# Homo sapiens CLRN3 – Clarin-3

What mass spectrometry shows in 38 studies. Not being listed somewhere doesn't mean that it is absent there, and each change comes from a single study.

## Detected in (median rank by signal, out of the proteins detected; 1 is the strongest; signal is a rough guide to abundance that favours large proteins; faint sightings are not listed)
* jejunal enterocytes	rank 1300 of 6200 (1 study)
* intestinal organoid monolayers (Homo sapiens with microbial community)	rank 1400 of 6300 (1 study)
* jejunal mucosa	rank 1500 of 6400 (1 study)
* LS174T cells	rank 1500 of 6000 (1 study)
* bile	rank 970 of 2000 (2 studies, 740 to 1200)
* metastatic pancreatic ductal adenocarcinoma tumor	rank 1800 of 7000 (1 study)
* SW1463 cells	rank 2000 of 8600 (1 study)
* Huh7 cells (Homo sapiens with Severe acute respiratory syndrome coronavirus 2)	rank 2500 of 7600 (1 study)
* colon organoids	rank 2400 of 6800 (1 study)
* patient-derived tumoroids	rank 2500 of 6600 (1 study)
* hepatocytes	rank 2300 of 5100 (3 studies, 2100 to 2700)
* 293T cells (Homo sapiens with Severe acute respiratory syndrome coronavirus 2)	rank 3100 of 7600 (1 study)
* LS1034 cells	rank 3200 of 7900 (1 study)
* 293T cells	rank 3200 of 7600 (1 study)
* liver metastasis	rank 3100 of 7000 (1 study)
* kidney cortex	rank 2200 of 3100 (1 study)
* kidney	rank 2600 of 4500 (1 study)
* AsPC-1 cells	rank 3200 of 6700 (1 study)
* Huh7 cells	rank 3400 of 7200 (2 studies, 2300 to 4500)
* pancreatic duct-like organoids	rank 2800 of 4200 (1 study)
* SW620 cells	rank 3600 of 6500 (1 study)
* jejunal enteroids	rank 3700 of 6700 (1 study)
* Huh7 cells (Homo sapiens with SARS coronavirus)	rank 3700 of 6500 (1 study)
* LS180 cells	rank 5000 of 11000 (1 study)
* KM12 cells	rank 4000 of 6700 (1 study)
* colorectal tumor	rank 5500 of 10000 (1 study)
* gastric cancer cell lines	rank 5200 of 7500 (1 study)

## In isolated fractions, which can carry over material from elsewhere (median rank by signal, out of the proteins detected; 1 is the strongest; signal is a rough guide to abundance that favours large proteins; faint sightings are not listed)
* amniotic fluid, extracellular vesicles	rank 170 of 3400 (3 studies, 72 to 450)
* Caco-2 cells, extracellular vesicles	rank 500 of 1700 (1 study)
* virions (Zaire ebolavirus with Homo sapiens)	rank 770 of 3300 (1 study)

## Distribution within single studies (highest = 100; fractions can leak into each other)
* liver cancer cell lines 100, large intestine cancer cell lines 82, pleura cancer cell lines 8
* HCC1569 cells 100, BT-549 cells 20, MCF7 cells 13, HCC1937 cells 12, down to HCC70 cells 9
* hepatocytes 100

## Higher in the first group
* differentiated cells vs stem cells — differentiated epithelial cells of human colon organoids grown in vitro vs stem cells of human colon organoids grown in vitro — 1.6× (n=3)
* apical-out suspension culture vs Matrigel culture, both in differentiation medium for 6 days — human jejunal enteroids derived from adult stem cells — 11× (n=4)
* 100 nM CG-428 (2 h) vs DMSO — human KM-12 colorectal cancer cells — 1.6× (n=3)
* hypoxia vs normoxia, both at pH 7.4 — human SW1222 colorectal cancer cells — 2.4× (n=3)

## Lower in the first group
* term vs second trimester gestation — extracellular vesicles isolated from human amniotic fluid — 38× (n=6)
* TNFa-mix vs untreated — human Caco-2 cells — 2.3× (n=6)
* hepatocellular carcinoma tumor vs adjacent non-tumor tissue — liver tissue from patients with hepatocellular carcinoma — 2.2× (n=124)
* hepatocellular carcinoma tumor vs matched adjacent non-tumor tissue — liver tissue of hepatocellular carcinoma patients — 3.3× (n=8)
* IFN-γ (24 h) vs no IFN-γ, both with negative control siRNA — human NCI-H1944 lung adenocarcinoma cells — 1.8× (n=3)
* IFN-γ (48 h) vs no IFN-γ, both with negative control siRNA — human NCI-H1944 lung adenocarcinoma cells — 2× (n=3)
* IFN-γ (24 h) vs no IFN-γ, both with PTP4A1 siRNA — human NCI-H1944 lung adenocarcinoma cells — 1.4× (n=3)
* IFN-γ (48 h) vs no IFN-γ, both with PTP4A1 siRNA — human NCI-H1944 lung adenocarcinoma cells — 1.6× (n=3)

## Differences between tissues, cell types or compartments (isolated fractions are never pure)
* hepatic stellate cells vs hepatocytes — Homo sapiens — quantified only in Hepatocytes (n=3)
* liver sinusoidal endothelial cells vs hepatocytes — Homo sapiens — quantified only in Hepatocytes (n=3)
* small extracellular vesicles vs cell lysate — human SW620 colorectal cancer cells — quantified only in SW620 sEV (n=3)